## TCDM_01857 (Serine-threonine dehydratase), Trypanosoma cruzi

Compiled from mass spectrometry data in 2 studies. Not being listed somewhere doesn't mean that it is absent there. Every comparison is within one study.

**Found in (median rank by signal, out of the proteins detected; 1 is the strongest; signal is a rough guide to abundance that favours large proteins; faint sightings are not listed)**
- cultured cells | #1700 of 3400 (2 studies, 1500 to 2000)
- cultured cells (Trypanosoma cruzi with Rattus norvegicus) | #1900 of 3100 (1 study)

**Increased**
- metacyclic trypomastigotes vs epimastigotes [Trypanosoma cruzi Sylvio X10 metacyclic trypomastigotes purified from culture vs Trypanosoma cruzi Sylvio X10 epimastigotes from axenic culture]: 2.3x (n=4)
- cell-derived trypomastigotes vs epimastigotes [Trypanosoma cruzi Sylvio X10 cell culture-derived trypomastigotes from infected H9-C2 cardiomyocyte cultures vs Trypanosoma cruzi Sylvio X10 epimastigotes from axenic culture]: 2.8x (n=4)